AHNAK nucleoprotein (AHNAK), Felis catus

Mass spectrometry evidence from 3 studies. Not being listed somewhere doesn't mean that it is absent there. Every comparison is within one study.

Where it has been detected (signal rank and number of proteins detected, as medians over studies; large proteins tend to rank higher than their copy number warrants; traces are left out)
  renal medulla	#5 of 2400 (1 study)
  renal cortex	#12 of 2600 (1 study)
  heart	#150 of 530 (1 study)
  brain	#540 of 1300 (1 study)